Zea mays 60S ribosomal protein L12 (LOC100282351) [B6T6G1]

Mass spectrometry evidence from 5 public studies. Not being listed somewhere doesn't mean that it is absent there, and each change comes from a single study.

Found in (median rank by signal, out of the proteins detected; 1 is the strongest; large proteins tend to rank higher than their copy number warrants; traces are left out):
  leaf — rank 70 of 1500 (1 study)
  root (Zea mays with Herbaspirillum seropedicae) — rank 200 of 1000 (1 study)
  leaf (Zea mays with Bipolaris maydis) — rank 200 of 680 (1 study)

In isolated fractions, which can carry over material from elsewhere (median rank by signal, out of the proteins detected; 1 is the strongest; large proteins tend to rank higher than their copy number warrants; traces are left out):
  root, soluble fraction — rank 12 of 1100 (1 study)
  leaf, depleted of abundant proteins — rank 350 of 2100 (1 study)

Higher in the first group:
  leaves of popcorn maize seedlings of the osmotic-tolerant inbred line 1824-2 | PEG osmotic stress vs control in tolerant line | 1.8-fold (n=3)
  leaves of popcorn maize seedlings of the osmotic-sensitive inbred line 1877-3 | PEG osmotic stress vs control in sensitive line | 2.1-fold (n=3)